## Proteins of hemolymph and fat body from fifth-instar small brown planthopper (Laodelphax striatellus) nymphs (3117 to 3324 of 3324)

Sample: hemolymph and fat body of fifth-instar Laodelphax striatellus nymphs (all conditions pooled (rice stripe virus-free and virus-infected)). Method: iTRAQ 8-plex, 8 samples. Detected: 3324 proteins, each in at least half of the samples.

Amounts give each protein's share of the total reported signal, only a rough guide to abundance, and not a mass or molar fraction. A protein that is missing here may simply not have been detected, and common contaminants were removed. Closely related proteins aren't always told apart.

| gene or accession | protein | matched species | share (ppm) |
| --- | --- | --- | --- |
| Cluster-7591.17487 | XP_022193910.1 transport and Golgi organization protein 11-like | Nilaparvata lugens | 31 |
| Cluster-8875.0 | EEB15121.1 L-2-hydroxyglutarate dehydrogenase, putative | Pediculus humanus | 31 |
| Cluster-7591.10021 | XP_022205434.1 proteasome subunit alpha type-4 | Nilaparvata lugens | 30 |
| Cluster-7712.0 | XP_022184732.1 kinesin-like protein KIF21A isoform X1 | Nilaparvata lugens | 30 |
| Cluster-2389.0 | XP_020600621.1 mitotic spindle assembly checkpoint protein MAD2A-like | Orbicella faveolata | 30 |
| Cluster-7591.17393 | XP_022195329.1 PAB-dependent poly..A..-specific ribonuclease subunit PAN3-like | Nilaparvata lugens | 30 |
| Cluster-2131.0 | ELU06394.1 hypothetical protein CAPTEDRAFT_155216 | Capitella teleta | 30 |
| Cluster-7591.10411 | XP_022194441.1 calcium-binding protein P-like | Nilaparvata lugens | 30 |
| Cluster-7591.23416 | XP_022184338.1 phosducin-like protein | Nilaparvata lugens | 30 |
| Cluster-3134.0 | OXU30258.1 hypothetical protein TSAR_014303 | Trichomalopsis sarcophagae | 30 |
| Cluster-12396.0 | OWF37023.1 60S ribosomal protein L24 | Mizuhopecten yessoensis | 30 |
| Cluster-7591.7638 | XP_022193209.1 myelin expression factor 2-like | Nilaparvata lugens | 30 |
| DBP5 | sp_Q4HY71_DBP5_GIBZE ATP-dependent RNA helicase DBP5 | Gibberella zeae | 30 |
| Cluster-7591.12168 | XP_022184857.1 alpha-tocopherol transfer protein-like | Nilaparvata lugens | 30 |
| Cluster-7591.3691 | XP_023727491.1 pyruvate dehydrogenase phosphatase regulatory subunit, mitochondrial-like isoform X1 | Cryptotermes secundus | 30 |
| Cluster-7591.19144 | XP_022196545.1 E3 ubiquitin-protein ligase TRIP12-like | Nilaparvata lugens | 30 |
| Cluster-7591.21509 | XP_022185453.1 trafficking protein particle complex subunit 11-like | Nilaparvata lugens | 30 |
| Cluster-8986.0 |  | Acyrthosiphon pisum | 30 |
| Cluster-6079.0 | ESO85997.1 hypothetical protein LOTGIDRAFT_220939 | Lottia gigantea | 30 |
| Cluster-7591.11401 | XP_022196750.1 RNA-binding protein 34 | Nilaparvata lugens | 30 |
| Cluster-9416.0 | XP_008479897.1 PREDICTED: probable phosphoserine aminotransferase | Diaphorina citri | 30 |
| Cluster-7591.3409 | XP_022186792.1 legumain-like | Nilaparvata lugens | 30 |
| Cluster-7829.0 | XP_022196502.1 oxysterol-binding protein-related protein 6-like | Nilaparvata lugens | 30 |
| Cluster-7591.3308 | XP_022207577.1 probable 28S ribosomal protein S23, mitochondrial | Nilaparvata lugens | 29 |
| Cluster-7591.12717 | XP_022185092.1 copper homeostasis protein cutC homolog | Nilaparvata lugens | 29 |
| Cluster-7591.14716 | XP_022190522.1 deoxynucleoside kinase-like | Nilaparvata lugens | 29 |
| Cluster-7591.11002 | XP_022194506.1 putative phospholipase B-like 2 | Nilaparvata lugens | 29 |
| Cluster-9532.1 | XP_022187778.1 ubiquitin carboxyl-terminal hydrolase 34 isoform X4 | Nilaparvata lugens | 29 |
| Cluster-7591.11605 | AID60320.1 prophenoloxidase activating factor 2, partial | Nilaparvata lugens | 29 |
| Cluster-7591.21140 | XP_022189714.1 ubiquitin carboxyl-terminal hydrolase 4-like | Nilaparvata lugens | 29 |
| Cluster-7591.14053 | XP_022199790.1 apoptotic chromatin condensation inducer in the nucleus-like | Nilaparvata lugens | 29 |
| Cluster-6489.0 | XP_019617346.1 PREDICTED: tyrosine--tRNA ligase, cytoplasmic-like | Branchiostoma belcheri | 29 |
| Cluster-7591.19841 | XP_015520372.1 PREDICTED: cyclin-dependent kinase 1 | Neodiprion lecontei | 29 |
| Cluster-11757.0 | KNC25964.1 hypothetical protein FF38_10719, partial | Lucilia cuprina | 29 |
| Cluster-7591.21642 | XP_024215732.1 poly..A.. polymerase type 3-like isoform X1 | Halyomorpha halys | 29 |
| Cluster-7070.0 | XP_022190199.1 dipeptidase 1-like | Nilaparvata lugens | 29 |
| Cluster-5221.0 | EGD81735.1 transketolase | Salpingoeca rosetta | 29 |
| Cluster-7591.4638 | AIO05326.1 ATP-binding cassette transporter sub-family C member 4 isoform 2 | Laodelphax striatellus | 29 |
| Cluster-7591.18285 | XP_024217897.1 casein kinase I-like | Halyomorpha halys | 29 |
| Cluster-3522.0 | SCM04457.1 thioredoxin 1, putative | Plasmodium chabaudi | 29 |
| Cluster-7591.17615 | XP_014254722.1 serine..threonine-protein kinase mig-15 isoform X10 | Cimex lectularius | 29 |
| Cluster-1820.0 |  | Suberites domuncula | 29 |
| Cluster-7591.7896 | XP_022198019.1 spectrin beta chain, partial | Nilaparvata lugens | 29 |
| Cluster-7591.4966 | XP_022197529.1 ubiquitin-like protein 7 | Nilaparvata lugens | 28 |
| Cluster-7591.15848 | XP_022187338.1 ATP-dependent RNA helicase A-like protein | Nilaparvata lugens | 28 |
| Cluster-7591.12476 | XP_022199286.1 ubiquitin carboxyl-terminal hydrolase 3-like | Nilaparvata lugens | 28 |
| Cluster-7591.17486 | XP_022193910.1 transport and Golgi organization protein 11-like | Nilaparvata lugens | 28 |
| Cluster-7591.13056 | XP_022201366.1 uncharacterized protein LOC111058173 | Nilaparvata lugens | 28 |
| Cluster-7591.14845 | APA33841.1 seminal fluid protein | Nilaparvata lugens | 28 |
| Cluster-9341.0 | XP_022197629.1 synaptonemal complex protein 1-like | Nilaparvata lugens | 28 |
| Cluster-12124.0 | KNC25339.1 hypothetical protein FF38_13703 | Lucilia cuprina | 28 |
| Cluster-7591.8158 | XP_022186152.1 ATP-dependent RNA helicase DDX24 | Nilaparvata lugens | 28 |
| Cluster-7591.11602 | XP_022185120.1 splicing factor U2AF 50 kDa subunit isoform X2 | Nilaparvata lugens | 28 |
| Cluster-7591.5569 | XP_022194911.1 esterase OVCA2-like isoform X1 | Nilaparvata lugens | 28 |
| Cluster-7591.4495 | KYB29224.1 hypothetical protein TcasGA2_TC032144 | Tribolium castaneum | 28 |
| Cluster-7591.8784 | XP_011646343.1 PREDICTED: RNA polymerase-associated protein RTF1 homolog | Pogonomyrmex barbatus | 28 |
| Cluster-7591.445 | XP_022186238.1 uncharacterized protein LOC111045203 | Nilaparvata lugens | 28 |
| Cluster-6433.0 | AIU94794.1 hypothetical protein | Phragmatopoma lapidosa | 28 |
| Cluster-7591.1029 | PRP73387.1 glucooligosaccharide oxidase | Planoprotostelium fungivorum | 28 |
| Cluster-7591.10044 | XP_022207857.1 nudix hydrolase 2 | Nilaparvata lugens | 28 |
| Cluster-3842.0 | XP_022195334.1 uncharacterized AAA domain-containing protein C16E9.10c isoform X1 | Nilaparvata lugens | 27 |
| Cluster-9657.0 | XP_022186107.1 fumarate hydratase, mitochondrial-like | Nilaparvata lugens | 27 |
| Cluster-7591.9568 | XP_022202110.1 arf-GAP with Rho-GAP domain, ANK repeat and PH domain-containing protein 3 | Nilaparvata lugens | 27 |
| Cluster-4267.0 | ABO26645.1 proteasome alpha type 2 | Haliotis discus | 27 |
| Cluster-7591.19531 | XP_022190968.1 heat shock factor-binding protein 1 isoform X1 | Nilaparvata lugens | 27 |
| Cluster-7591.13903 | XP_022186668.1 LOW QUALITY PROTEIN: supervillin-like | Nilaparvata lugens | 27 |
| Cluster-7591.11725 | XP_008484549.1 PREDICTED: band 4.1-like protein 5 | Diaphorina citri | 27 |
| Cluster-7591.22238 | XP_022187402.1 isopentenyl-diphosphate Delta-isomerase 1 isoform X2 | Nilaparvata lugens | 27 |
| Cluster-7591.15325 | XP_022185246.1 WD repeat-containing protein 55 homolog | Nilaparvata lugens | 27 |
| Cluster-7591.18588 | XP_011703221.1 PREDICTED: RNA-binding protein 25 isoform X1 | Wasmannia auropunctata | 27 |
| Cluster-7591.5318 | XP_022184196.1 mitochondrial import inner membrane translocase subunit Tim22 | Nilaparvata lugens | 27 |
| Cluster-7591.19203 | XP_022190554.1 uncharacterized protein LOC111048877 | Nilaparvata lugens | 27 |
| Cluster-7591.22776 | XP_022199655.1 organic cation transporter protein-like isoform X2 | Nilaparvata lugens | 26 |
| Cluster-7591.8546 | XP_018913896.1 PREDICTED: E3 ubiquitin-protein ligase MARCH6 isoform X2 | Bemisia tabaci | 26 |
| Cluster-7591.15345 | XP_022188521.1 cysteine dioxygenase type 1 | Nilaparvata lugens | 26 |
| Cluster-7591.12764 | XP_022192944.1 TOM1-like protein 2 | Nilaparvata lugens | 26 |
| Cluster-4598.0 | XP_004349336.1 26S protease regulatory subunit 7 | Capsaspora owczarzaki | 26 |
| Cluster-7591.14624 | XP_022191100.1 uncharacterized protein LOC111049362 | Nilaparvata lugens | 26 |
| Cluster-7591.15807 | XP_022194723.1 G-protein coupled receptor Mth2-like isoform X1 | Nilaparvata lugens | 26 |
| Cluster-11350.0 | XP_004361314.1 methylenetetrahydrofolate reductase | Cavenderia fasciculata | 26 |
| Cluster-7591.6078 | XP_022199606.1 arf-GAP domain and FG repeat-containing protein 1 | Nilaparvata lugens | 26 |
| Cluster-7591.19681 | XP_022185623.1 epoxide hydrolase 4-like | Nilaparvata lugens | 26 |
| Cluster-7591.20048 | XP_022187340.1 copine-8-like | Nilaparvata lugens | 25 |
| Cluster-7591.8549 | XP_021928671.1 LOW QUALITY PROTEIN: chromodomain-helicase-DNA-binding protein 7 | Zootermopsis nevadensis | 25 |
| Cluster-7591.22063 | XP_022185400.1 PHD finger protein 14 isoform X1 | Nilaparvata lugens | 25 |
| Cluster-7591.18650 | XP_022191079.1 charged multivesicular body protein 1b | Nilaparvata lugens | 25 |
| Cluster-7591.4592 | XP_022201505.1 vesicle transport through interaction with t-SNAREs homolog 1B | Nilaparvata lugens | 25 |
| Cluster-7591.15610 | XP_018909462.1 PREDICTED: serine..threonine-protein kinase ULK2 | Bemisia tabaci | 25 |
| Cluster-7591.10140 | XP_023705002.1 atypical protein kinase C isoform X2 | Cryptotermes secundus | 25 |
| Cluster-1662.1 | AQT27112.1 putative 1-..5-phosphoribosyl..-5-[..5-phosphoribosylamino..methylideneamino] imidazole-4-carboxamide isomerase, partial | Nilaparvata lugens | 25 |
| Cluster-7591.19527 | PSN44488.1 GTP-binding protein 1 | Blattella germanica | 25 |
| Cluster-8470.0 | XP_022116798.1 transitional endoplasmic reticulum ATPase TER94 | Pieris rapae | 25 |
| Cluster-7591.11384 | XP_013394871.1 serine..threonine-protein phosphatase alpha-2 isoform isoform X4 | Lingula anatina | 25 |
| Cluster-7836.0 | XP_002739808.1 PREDICTED: U5 small nuclear ribonucleoprotein 40 kDa protein-like | Saccoglossus kowalevskii | 25 |
| Cluster-7591.21172 | XP_023714873.1 ruvB-like 1 | Cryptotermes secundus | 25 |
| Cluster-7591.2424 | AID60317.1 serine protease HTRA2 | Nilaparvata lugens | 25 |
| Cluster-7591.22026 | XP_022193856.1 probable Ras GTPase-activating protein, partial | Nilaparvata lugens | 25 |
| Cluster-7591.10515 | APA33868.1 seminal fluid protein | Nilaparvata lugens | 25 |
| Cluster-2591.0 | AST35951.1 histone 4, partial | Porites lobata | 25 |
| Cluster-7591.14509 | XP_022193595.1 AF4..FMR2 family member 4 | Nilaparvata lugens | 24 |
| Cluster-7591.6092 | XP_022189872.1 cyclin-dependent kinase 14-like | Nilaparvata lugens | 24 |
| Cluster-2643.1 | XP_022805582.1 glutamine--tRNA ligase-like | Stylophora pistillata | 24 |
| Cluster-7591.21829 | XP_022184136.1 LOW QUALITY PROTEIN: uncharacterized protein CG43867-like | Nilaparvata lugens | 24 |
| Cluster-9043.0 | EDR26687.1 SAL1 phosphatase, putative | Entamoeba dispar | 24 |
| Cluster-7591.9336 | XP_022191057.1 DE-cadherin-like | Nilaparvata lugens | 24 |
| Cluster-1439.0 | XP_022204347.1 uncharacterized protein LOC111060967 | Nilaparvata lugens | 24 |
| Cluster-10130.1 | XP_022193510.1 probable arginine--tRNA ligase, mitochondrial isoform X1 | Nilaparvata lugens | 24 |
| Cluster-7591.6101 | XP_022192504.1 protein lin-7 homolog C-like | Nilaparvata lugens | 24 |
| Cluster-7591.22842 | XP_014250155.1 thioredoxin domain-containing protein 15 | Cimex lectularius | 23 |
| Cluster-7591.12540 | XP_022185114.1 UDP-glucuronosyltransferase 2A3-like isoform X4 | Nilaparvata lugens | 23 |
| Cluster-7591.14097 | XP_022185738.1 small nuclear ribonucleoprotein Sm D3-like | Nilaparvata lugens | 23 |
| Cluster-7591.9695 | KJH53109.1 core histone H2A..H2B..H3..H4 | Dictyocaulus viviparus | 23 |
| Cluster-7591.8175 | XP_022185137.1 adiponectin receptor protein isoform X1 | Nilaparvata lugens | 23 |
| Cluster-10413.0 | OZG17534.1 hypothetical protein FL83_08252, partial | Caenorhabditis latens | 23 |
| Cluster-7591.6708 | XP_022198515.1 uncharacterized protein LOC111055593 | Nilaparvata lugens | 23 |
| Cluster-7591.4737 | XP_022191030.1 integrin alpha-PS4-like | Nilaparvata lugens | 23 |
| Cluster-7591.20079 | XP_022199658.1 uncharacterized Golgi apparatus membrane protein-like protein CG5021 isoform X1 | Nilaparvata lugens | 23 |
| Cluster-7591.21767 | XP_022185046.1 1-phosphatidylinositol 3-phosphate 5-kinase-like | Nilaparvata lugens | 22 |
| Cluster-7591.21302 | XP_022198142.1 protein PAT1 homolog 1 | Nilaparvata lugens | 22 |
| B13O8.080 | sp_Q8X0G8_MIM1_NEUCR Mitochondrial import protein 1 | Neurospora crassa | 22 |
| Cluster-7591.23706 | CEO95459.1 hypothetical protein PBRA_004185 | Plasmodiophora brassicae | 22 |
| Cluster-7591.14370 | XP_022198318.1 frataxin homolog, mitochondrial | Nilaparvata lugens | 22 |
| Cluster-7591.12589 | XP_022187890.1 sphingosine kinase 2-like | Nilaparvata lugens | 22 |
| Cluster-1163.0 |  | Nephila clavipes | 22 |
| Cluster-7591.14196 | PNF16861.1 Solute carrier family 2, facilitated glucose transporter member 1 | Cryptotermes secundus | 22 |
| Cluster-7591.12658 | XP_022185023.1 protein TFG-like | Nilaparvata lugens | 22 |
| Cluster-7591.10472 | XP_022194402.1 high affinity copper uptake protein 1-like | Nilaparvata lugens | 22 |
| Cluster-7591.16157 | XP_022184078.1 protein Skeletor, isoforms B..C | Nilaparvata lugens | 22 |
| Cluster-7591.16504 | XP_022191110.1 tRNA-dihydrouridine..47.. synthase | Nilaparvata lugens | 22 |
| Cluster-7591.2847 | XP_022189033.1 GTPase-activating protein CdGAPr-like isoform X2 | Nilaparvata lugens | 22 |
| Cluster-10054.0 |  | Nephila clavipes | 21 |
| Cluster-6942.0 | XP_022185663.1 dynamin-1-like protein | Nilaparvata lugens | 21 |
| Cluster-4291.0 | XP_022198814.1 protein YIPF1 | Nilaparvata lugens | 21 |
| Cluster-7591.9759 | XP_022206324.1 ras GTPase-activating protein-binding protein 2-like | Nilaparvata lugens | 21 |
| Cluster-2407.0 | EEB18844.1 Cytosolic nonspecific dipeptidase, putative | Pediculus humanus | 21 |
| Cluster-7591.7226 | XP_014359169.1 PREDICTED: 28S ribosomal protein S2, mitochondrial | Papilio machaon | 21 |
| Cluster-7591.10009 | XP_013145319.1 PREDICTED: ADP-ribosylation factor 1 | Papilio polytes | 21 |
| Cluster-7591.17720 | XP_022194337.1 BMP-binding endothelial regulator protein, partial | Nilaparvata lugens | 21 |
| Cluster-7591.9174 | XP_008197382.1 PREDICTED: protamine | Tribolium castaneum | 21 |
| Cluster-10104.0 | XP_022189805.1 LOW QUALITY PROTEIN: adenylyltransferase and sulfurtransferase MOCS3 | Nilaparvata lugens | 20 |
| Cluster-7591.15667 | PSN36976.1 U5 small nuclear ribonucleoprotein 40 kDa protein | Blattella germanica | 20 |
| Cluster-11188.0 | XP_022185323.1 probable Dol-P-Man:Man..7..GlcNAc..2..-PP-Dol alpha-1,6-mannosyltransferase | Nilaparvata lugens | 20 |
| Cluster-7591.13610 | XP_022185300.1 liver carboxylesterase 2-like | Nilaparvata lugens | 20 |
| Cluster-7591.5236 | KHN75153.1 60S ribosomal protein L11 | Toxocara canis | 20 |
| Cluster-5453.0 | XP_014282957.1 acyl-CoA:lysophosphatidylglycerol acyltransferase 1 isoform X1 | Halyomorpha halys | 20 |
| Cluster-5647.0 | XP_009497753.1 adenylyl-sulfate kinase | Fonticula alba | 20 |
| Cluster-7591.6873 | XP_022184230.1 protoporphyrinogen oxidase | Nilaparvata lugens | 20 |
| Cluster-7591.19304 | XP_022193555.1 wiskott-Aldrich syndrome protein family member 2 | Nilaparvata lugens | 20 |
| Cluster-7591.7000 | XP_022205735.1 ATP-dependent RNA helicase DDX42 | Nilaparvata lugens | 20 |
| Cluster-8735.0 | AHW58021.1 YLSs alanine aminotransferase | Sogatella furcifera | 20 |
| Cluster-7591.19057 | XP_022193438.1 eukaryotic translation initiation factor 2-alpha kinase-like | Nilaparvata lugens | 20 |
| Cluster-7591.12700 | XP_022197541.1 guanine nucleotide-binding protein subunit beta-like protein 1 | Nilaparvata lugens | 20 |
| Cluster-7591.21989 | XP_022196539.1 mitochondrial import inner membrane translocase subunit Tim8 | Nilaparvata lugens | 20 |
| Cluster-7591.4232 | XP_022184655.1 zinc finger FYVE domain-containing protein 1-like, partial | Nilaparvata lugens | 19 |
| Cluster-7591.16798 | XP_022192805.1 mannosyl-oligosaccharide alpha-1,2-mannosidase IA | Nilaparvata lugens | 19 |
| Cluster-7591.8986 | XP_022187749.1 ubiquitin-conjugating enzyme E2 variant 2 isoform X2 | Nilaparvata lugens | 19 |
| Cluster-7591.17117 | XP_022202889.1 patronin-like | Nilaparvata lugens | 19 |
| Cluster-10824.0 | CAJ01871.1 ribosomal protein S26e | Sphaerius sp. APV-2005 | 18 |
| Cluster-3022.0 | XP_022205306.1 54S ribosomal protein L19, mitochondrial-like | Nilaparvata lugens | 18 |
| Cluster-484.0 | XP_015516520.1 PREDICTED: nuclear pore complex protein Nup98-Nup96 isoform X2 | Neodiprion lecontei | 18 |
| Cluster-7591.13078 | XP_022184486.1 myristoylated alanine-rich C-kinase substrate-like | Nilaparvata lugens | 18 |
| Cluster-2483.0 | CEM01676.1 unnamed protein product | Vitrella brassicaformis | 18 |
| Cluster-7591.5259 | XP_019874261.1 PREDICTED: THO complex subunit 3 | Aethina tumida | 18 |
| Cluster-7591.4762 | AQP31338.1 heat shock protein 70-5 | Laodelphax striatellus | 18 |
| Cluster-8181.0 | XP_001914539.1 60S ribosomal protein L34, putative | Entamoeba histolytica | 18 |
| Cluster-7591.20262 | XP_022201359.1 LOW QUALITY PROTEIN: tyrosine kinase receptor Cad96Ca-like | Nilaparvata lugens | 17 |
| Cluster-7591.22533 | XP_022190807.1 syntaxin-16 | Nilaparvata lugens | 17 |
| Cluster-7591.4020 | XP_022199136.1 elongator complex protein 4-like | Nilaparvata lugens | 17 |
| Cluster-7591.22658 | XP_022194413.1 phosphoglycerate kinase-like | Nilaparvata lugens | 17 |
| Cluster-9039.0 | EDV19358.1 expressed hypothetical protein | Trichoplax adhaerens | 17 |
| Cluster-5943.0 | XP_022205218.1 uncharacterized protein LOC111061834 | Nilaparvata lugens | 16 |
| Cluster-5483.0 | EGD82909.1 60S acidic ribosomal protein P1 | Salpingoeca rosetta | 16 |
| Cluster-3139.0 | XP_014232895.1 BUB3-interacting and GLEBS motif-containing protein ZNF207 | Trichogramma pretiosum | 16 |
| Cluster-7591.12036 | XP_022189479.1 cuticle protein 21-like isoform X1 | Nilaparvata lugens | 16 |
| Cluster-7591.20972 | XP_022195343.1 LOW QUALITY PROTEIN: cell division cycle and apoptosis regulator protein 1-like | Nilaparvata lugens | 16 |
| Cluster-7591.22755 | XP_022189619.1 GPI mannosyltransferase 1-like isoform X1 | Nilaparvata lugens | 16 |
| Cluster-7591.21709 | XP_022198049.1 transferrin-like | Nilaparvata lugens | 16 |
| Cluster-7277.0 | XP_012938686.1 PREDICTED: alpha-actinin A-like | Aplysia californica | 16 |
| Cluster-7591.23233 | AAP04352.1 40S ribosomal protein S12 | Dermacentor variabilis | 16 |
| Cluster-7591.17706 | XP_018901266.1 PREDICTED: nuclear migration protein nudC | Bemisia tabaci | 15 |
| Cluster-7591.2320 | PSN55116.1 Gastrulation defective protein 1 | Blattella germanica | 15 |
| Cluster-9049.0 | XP_013779652.1 peptidyl-prolyl cis-trans isomerase-like | Limulus polyphemus | 15 |
| Cluster-7591.20604 | XP_022199683.1 uncharacterized protein LOC111056606 | Nilaparvata lugens | 15 |
| Cluster-12824.1 | EDO41443.1 predicted protein | Nematostella vectensis | 15 |
| Cluster-11386.1 | XP_009497774.1 hypothetical protein H696_05680 | Fonticula alba | 14 |
| Cluster-7591.7026 | XP_022186399.1 RNA exonuclease 3 isoform X1 | Nilaparvata lugens | 14 |
| Cluster-10720.0 | XP_022191703.1 clathrin heavy chain-like | Nilaparvata lugens | 14 |
| Cluster-7969.0 | XP_001744850.1 hypothetical protein | Monosiga brevicollis | 13 |
| Cluster-2603.0 | XP_022835804.1 acetyl-CoA acetyltransferase-like | Spodoptera litura | 13 |
| Cluster-3902.0 |  | Nephila clavipes | 13 |
| Cluster-7591.8442 | XP_022202504.1 uncharacterized protein LOC111059190 isoform X2 | Nilaparvata lugens | 13 |
| Cluster-7591.18651 | XP_014219818.1 cyclin-dependent kinase 9-like | Copidosoma floridanum | 12 |
| Cluster-7591.13258 | XP_022187251.1 cytosol aminopeptidase-like | Nilaparvata lugens | 12 |
| Cluster-7591.713 | XP_022202079.1 cyclin-dependent-like kinase 5 | Nilaparvata lugens | 11 |
| Cluster-5749.0 | XP_015760823.1 PREDICTED: 60S ribosomal protein L10-like | Acropora digitifera | 11 |
| Cluster-10868.0 | OMJ72051.1 hypothetical protein SteCoe_29608 | Stentor coeruleus | 11 |
| Cluster-7591.19960 | XP_022204085.1 60S ribosomal protein L27-A-like | Nilaparvata lugens | 11 |
| Cluster-12147.2 | XP_022195561.1 uncharacterized protein LOC111053042 | Nilaparvata lugens | 11 |
| Cluster-7591.11429 | XP_022197056.1 10 kDa heat shock protein, mitochondrial-like | Nilaparvata lugens | 9.6 |
| Cluster-5077.0 | XP_002160238.1 PREDICTED: cytochrome b-c1 complex subunit 7-like | Hydra vulgaris | 9.6 |
| Cluster-7591.17217 | XP_022205167.1 serine..threonine-protein phosphatase PP1-beta catalytic subunit | Nilaparvata lugens | 9.2 |
| Cluster-7591.23906 | XP_022200879.1 membrane-associated protein Hem-like | Nilaparvata lugens | 8.3 |
| S6 | sp_P22120_VP62_MRDV Probable non-structural 36.3 kDa protein | Maize rough dwarf virus | 8.1 |
| Cluster-7591.13420 | XP_968029.3 PREDICTED: proteoglycan 4 isoform X2 | Tribolium castaneum | 8 |
| Cluster-1888.0 | PRP88765.1 putative anthranilate synthase component I | Planoprotostelium fungivorum | 6 |
| Cluster-7591.18882 | XP_022184492.1 46 kDa FK506-binding nuclear protein | Nilaparvata lugens | 4.6 |
| Cluster-7591.22438 | XP_022188323.1 BET1 homolog, partial | Nilaparvata lugens | 4.5 |
| SEC31 | sp_Q2GVT8_SEC31_CHAGB Protein transport protein SEC31 | Chaetomium globosum | 4.3 |